# Saccharomyces cerevisiae KAP122 (Importin beta-like protein KAP122)

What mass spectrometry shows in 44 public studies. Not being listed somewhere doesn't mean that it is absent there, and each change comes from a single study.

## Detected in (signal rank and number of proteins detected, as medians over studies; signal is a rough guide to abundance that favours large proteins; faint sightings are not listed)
* cultured cells — #1800 of 3600 (39 studies, middle half 1300 to 2200)

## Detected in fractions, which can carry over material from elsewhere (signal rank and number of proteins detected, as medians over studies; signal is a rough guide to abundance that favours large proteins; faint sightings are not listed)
* cultured cells, ribosomes — #400 of 1900 (1 study)

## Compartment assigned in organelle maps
* nucleus — yeast cells

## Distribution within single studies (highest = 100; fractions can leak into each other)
* fractions of cultured cells: cytosol 100, 6,000 g pellet 22, 3,000 g pellet 21, 12,000 g pellet 18, down to 24,000 g pellet 12

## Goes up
* desiccated and rehydrated soluble fraction vs total lysate, in clarified lysate of Saccharomyces cerevisiae BY4742 cells from log-phase culture: 1.7-fold (n=3)

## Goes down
* 2 ug/ml tunicamycin (3 h) vs untreated, in whole-cell homogenate of Saccharomyces cerevisiae (strain SSY122) cells grown in SCD medium: 1.8-fold (n=3)

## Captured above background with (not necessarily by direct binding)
* GFP-Sgt1 pull-down vs GFP alone, at 30 °C, in anti-GFP pull-downs from Saccharomyces cerevisiae cells expressing GFP or GFP-Sgt1: 2.5-fold (n=4)
* GFP-Sgt1 pull-down vs GFP alone, after heat shock at 42 °C for 30 min, in anti-GFP pull-downs from Saccharomyces cerevisiae cells expressing GFP or GFP-Sgt1: 2.4-fold (n=4)
* wild-type uS5-FTP pull-down vs FTP alone, in FTP affinity purifications from Saccharomyces cerevisiae cells: quantified only in uS5 wild type (n=4)
* Mcm4-GFP pull-down vs untagged control, both untreated, in GFP-trap pull-downs from Saccharomyces cerevisiae W303 cells: 9.3-fold (n=4)
* Mcm4-GFP pull-down vs untagged control, both with MMS, in GFP-trap pull-downs from Saccharomyces cerevisiae W303 cells: 6.9-fold (n=3)
* Tom6 wild-type trap-peptide pull-down vs cysteine-blocked control beads, in pull-downs with peptide-coupled SulfoLink beads from cytosolic fractions of Saccharomyces cerevisiae grown on glycerol medium: 18-fold (n=3)